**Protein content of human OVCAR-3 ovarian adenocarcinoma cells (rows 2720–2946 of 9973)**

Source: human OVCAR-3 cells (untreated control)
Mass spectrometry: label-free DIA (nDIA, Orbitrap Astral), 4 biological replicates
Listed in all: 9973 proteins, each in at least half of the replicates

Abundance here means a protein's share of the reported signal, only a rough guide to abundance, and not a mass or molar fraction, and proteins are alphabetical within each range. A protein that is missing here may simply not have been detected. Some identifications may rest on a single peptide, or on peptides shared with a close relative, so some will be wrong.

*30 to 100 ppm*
gene	protein
ABCB7	Iron-sulfur clusters transporter ABCB7, mitochondrial
ACSS1	Acetyl-coenzyme A synthetase 2-like, mitochondrial
ACTR10	Actin-related protein 10
ADI1	Acireductone dioxygenase
AGRN	Agrin
AGTRAP	Type-1 angiotensin II receptor-associated protein
AKR7L	Aflatoxin B1 aldehyde reductase member 4
ALDH1L1	Cytosolic 10-formyltetrahydrofolate dehydrogenase
ALG5	Dolichyl-phosphate beta-glucosyltransferase
ANKRD22	Ankyrin repeat domain-containing protein 22
ANLN	Anillin
AP3S1	AP-3 complex subunit sigma-1
ASCC3	Activating signal cointegrator 1 complex subunit 3
ATAD2	ATPase family AAA domain-containing protein 2
ATG9A	Autophagy-related protein 9A
ATP6V0C	V-type proton ATPase 16 kDa proteolipid subunit c
B2M	Beta-2-microglobulin
BCAT2	Branched-chain-amino-acid aminotransferase, mitochondrial
BIRC6	Dual E2 ubiquitin-conjugating enzyme/E3 ubiquitin-protein ligase BIRC6
BRD4	Bromodomain-containing protein 4
CC2D1A	Coiled-coil and C2 domain-containing protein 1A
CCDC22	Coiled-coil domain-containing protein 22
CD55	Complement decay-accelerating factor
CDC123	Translation initiation factor eIF2 assembly protein
CDC27	Cell division cycle protein 27 homolog
CDK12	Cyclin-dependent kinase 12
CFL2	Cofilin-2
CHP1	Calcineurin B homologous protein 1
CLDN4	Claudin-4
CLIP1	CAP-Gly domain-containing linker protein 1
CLPB	Mitochondrial disaggregase
CMAS	N-acylneuraminate cytidylyltransferase
CMSS1	Protein CMSS1
CNOT7	CCR4-NOT transcription complex subunit 7
CRTAP	Cartilage-associated protein
CTSL	Procathepsin L
CUTC	Copper homeostasis protein cutC homolog
DHPS	Deoxyhypusine synthase
DNAJC19	Mitochondrial import inner membrane translocase subunit TIM14
DPP7	Dipeptidyl peptidase 2
DPP9	Dipeptidyl peptidase 9
DRAP1	Dr1-associated corepressor
DRG2	Developmentally-regulated GTP-binding protein 2
ECHDC1	Ethylmalonyl-CoA decarboxylase
EEA1	Early endosome antigen 1
EIPR1	EARP and GARP complex-interacting protein 1
ELMOD2	ELMO domain-containing protein 2
ERC1	ELKS/Rab6-interacting/CAST family member 1
ERG28	Ergosterol biosynthetic protein 28 homolog
EXOSC2	Exosome complex component RRP4
FADD	FAS-associated death domain protein
FAHD2A	Oxaloacetate tautomerase FAHD2A, mitochondrial
FAM91A1	Protein FAM91A1
FKBP8	Peptidyl-prolyl cis-trans isomerase FKBP8
FLOT1	Flotillin-1
FMR1	Fragile X messenger ribonucleoprotein 1
FOCAD	Focadhesin
FOXRED1	FAD-dependent oxidoreductase domain-containing protein 1
FUNDC2	FUN14 domain-containing protein 2
GATD1	Glutamine amidotransferase-like class 1 domain-containing protein 1
GEMIN4	Gem-associated protein 4
GIPC3	PDZ domain-containing protein GIPC3
GPD1L	Glycerol-3-phosphate dehydrogenase 1-like protein
GPKOW	G-patch domain and KOW motifs-containing protein
GPN1	GPN-loop GTPase 1
GTF2F1	General transcription factor IIF subunit 1
GTF2IRD2B	General transcription factor II-I repeat domain-containing protein 2B
HARS2	Histidine--tRNA ligase, mitochondrial
HDAC7	Histone deacetylase 7
HDHD2	Haloacid dehalogenase-like hydrolase domain-containing protein 2
HLTF	Helicase-like transcription factor
HMGCL	Hydroxymethylglutaryl-CoA lyase, mitochondrial
HPCAL1	Hippocalcin-like protein 1
HSD17B8	(3R)-3-hydroxyacyl-CoA dehydrogenase
IFIT5	Interferon-induced protein with tetratricopeptide repeats 5
IFT27	Intraflagellar transport protein 27 homolog
IGBP1	Immunoglobulin-binding protein 1
ILKAP	Integrin-linked kinase-associated serine/threonine phosphatase 2C
INTS3	Integrator complex subunit 3
IPO11	Importin-11
ITGA2	Integrin alpha-2
KIF1B	Kinesin-like protein KIF1B
KIF23	Kinesin-like protein KIF23
LAMA5	Laminin subunit alpha-5
LEO1	RNA polymerase-associated protein LEO1
LRRFIP2	Leucine-rich repeat flightless-interacting protein 2
LZTFL1	Leucine zipper transcription factor-like protein 1
MAN2A1	Alpha-mannosidase 2
MAPK10	Mitogen-activated protein kinase 10
MAPK14	Mitogen-activated protein kinase 14
MCAM	Cell surface glycoprotein MUC18
METTL3	N(6)-adenosine-methyltransferase catalytic subunit METTL3
MKKS	Alternative protein MKKS
MMS19	MMS19 nucleotide excision repair protein homolog
MON2	Protein MON2 homolog
MORC2	ATPase MORC2
MRPL13	Large ribosomal subunit protein uL13m
MRPL48	Large ribosomal subunit protein mL48
MRPS31	Small ribosomal subunit protein mS31
MTHFS	5-formyltetrahydrofolate cyclo-ligase
MTPAP	Poly(A) RNA polymerase, mitochondrial
MYO1E	Unconventional myosin-Ie
NCAM1	Neural cell adhesion molecule 1
NDUFAF4	NADH dehydrogenase [ubiquinone] 1 alpha subcomplex assembly factor 4
NDUFB2	NADH dehydrogenase [ubiquinone] 1 beta subcomplex subunit 2, mitochondrial
NDUFB5	NADH dehydrogenase [ubiquinone] 1 beta subcomplex subunit 5, mitochondrial
NDUFS7	NADH dehydrogenase [ubiquinone] iron-sulfur protein 7, mitochondrial
NECTIN2	Nectin-2
NHERF2	Na(+)/H(+) exchange regulatory cofactor NHE-RF2
NHSL3	NHS-like protein 3
NIT1	Deaminated glutathione amidase
NKX3-1	Homeobox protein Nkx-3.1
NOL6	Nucleolar protein 6
NOL7	U3 small nucleolar RNA-associated protein NOL7
NOL9	Polynucleotide 5'-hydroxyl-kinase NOL9
NRM	Nurim
NSA2	Ribosome biogenesis protein NSA2 homolog
NT5DC2	5'-nucleotidase domain-containing protein 2
NUP54	Nucleoporin p54
NUSAP1	Nucleolar and spindle-associated protein 1
NXF1	Nuclear RNA export factor 1
OGA	Protein O-GlcNAcase
OXA1L	Mitochondrial inner membrane protein OXA1L
OXCT1	Succinyl-CoA:3-ketoacid coenzyme A transferase 1, mitochondrial
PACSIN3	Protein kinase C and casein kinase substrate in neurons protein 3
PALS2	Protein PALS2
PAWR	PRKC apoptosis WT1 regulator protein
PCID2	PCI domain-containing protein 2
PCYT2	Ethanolamine-phosphate cytidylyltransferase
PDRG1	p53 and DNA damage-regulated protein 1
PELO	Protein pelota homolog
PEX19	Peroxisomal biogenesis factor 19
PIGT	GPI-anchor transamidase component PIGT
PIK3R4	Phosphoinositide 3-kinase regulatory subunit 4
PITRM1	Presequence protease, mitochondrial
PLBD2	Putative phospholipase B-like 2
PLEKHF2	Pleckstrin homology domain-containing family F member 2
PNO1	RNA-binding protein PNO1
POLE3	DNA polymerase epsilon subunit 3
POLR2A	DNA-directed RNA polymerase II subunit RPB1
POLR2F	DNA-directed RNA polymerases I, II, and III subunit RPABC2
PPIC	Peptidyl-prolyl cis-trans isomerase C
PPP1R18	Phostensin
PRIM1	DNA primase small subunit
PRP4K	Serine/threonine-protein kinase PRP4 homolog
PRPSAP2	Phosphoribosyl pyrophosphate synthase-associated protein 2
PSME4	Proteasome activator complex subunit 4
PTCD3	Small ribosomal subunit protein mS39
PURB	Transcriptional regulator protein Pur-beta
PXMP2	Peroxisomal membrane protein 2
RAB12	Ras-related protein Rab-12
RAB22A	Ras-related protein Rab-22A
RAB6D	Ras-related protein Rab-6D
RACGAP1	Rac GTPase-activating protein 1
RAF1	RAF proto-oncogene serine/threonine-protein kinase
RBFOX2	RNA binding protein fox-1 homolog 2
RBM12B	RNA-binding protein 12B
RBM15	RNA-binding protein 15
RBMS1	RNA-binding motif, single-stranded-interacting protein 1
RBMS2	RNA-binding motif, single-stranded-interacting protein 2
RGPD4	RanBP2-like and GRIP domain-containing protein 4
RIC8A	Chaperone Ric-8A
RMDN3	Regulator of microtubule dynamics protein 3
RPRD2	Regulation of nuclear pre-mRNA domain-containing protein 2
RRAGD	Ras-related GTP-binding protein D
RRAS	Ras-related protein R-Ras
RWDD1	RWD domain-containing protein 1
SAAL1	Protein SAAL1
SCAMP2	Secretory carrier-associated membrane protein 2
SCEL	Sciellin
SDF2L1	Stromal cell-derived factor 2-like protein 1
SEC24B	Protein transport protein Sec24B
SEC24D	Protein transport protein Sec24D
SEL1L	Protein sel-1 homolog 1
SH3BP4	SH3 domain-binding protein 4
SH3GL2	Endophilin-A1
SH3KBP1	SH3 domain-containing kinase-binding protein 1
SHC1	SHC-transforming protein 1
SHOC2	Leucine-rich repeat protein SHOC-2
SIPA1L3	Signal-induced proliferation-associated 1-like protein 3
SKIC3	Superkiller complex protein 3
SLAIN2	SLAIN motif-containing protein 2
SLC35A2	UDP-galactose translocator
SLC4A1AP	Kanadaptin
SMAD9	Mothers against decapentaplegic homolog 9
SMARCC2	SWI/SNF complex subunit SMARCC2
SMARCE1	SWI/SNF-related matrix-associated actin-dependent regulator of chromatin subfamily E member 1
SMIM23	Small integral membrane protein 23
SMS	Spermine synthase
SNX27	Sorting nexin-27
SPAG7	Sperm-associated antigen 7
SPR	Sepiapterin reductase
STAMBP	STAM-binding protein
STK39	STE20/SPS1-related proline-alanine-rich protein kinase
STRBP	Spermatid perinuclear RNA-binding protein
SUPV3L1	ATP-dependent RNA helicase SUPV3L1, mitochondrial
TACC1	Transforming acidic coiled-coil-containing protein 1
TBC1D1	TBC1 domain family member 1
THUMPD1	THUMP domain-containing protein 1
TLN2	Talin-2
TMEM245	Transmembrane protein 245
TMEM65	Transmembrane protein 65
TMEM70	Transmembrane protein 70, mitochondrial
TMTC3	Protein O-mannosyl-transferase TMTC3
TMX4	Thioredoxin-related transmembrane protein 4
TOM1L2	TOM1-like protein 2
TPD52L1	Tumor protein D53
TPMT	Thiopurine S-methyltransferase
TRIP6	Thyroid receptor-interacting protein 6
TXLNG	Gamma-taxilin
TXNRD2	Thioredoxin reductase 2, mitochondrial
UBE2B	Ubiquitin-conjugating enzyme E2 B
UBE2D2	Ubiquitin-conjugating enzyme E2 D2
UBE4A	Ubiquitin conjugation factor E4 A
UBTD1	Ubiquitin domain-containing protein 1
UBXN6	UBX domain-containing protein 6
UPF2	Regulator of nonsense transcripts 2
USP15	Ubiquitin carboxyl-terminal hydrolase 15
USP19	Ubiquitin carboxyl-terminal hydrolase 19
UTP25	U3 small nucleolar RNA-associated protein 25 homolog
WDR70	WD repeat-containing protein 70
WDR74	WD repeat-containing protein 74
WIPF2	WAS/WASL-interacting protein family member 2
YTHDC1	YTH domain-containing protein 1
YY1	Transcriptional repressor protein YY1
ZC3H14	Zinc finger CCCH domain-containing protein 14
ZNF593	Zinc finger protein 593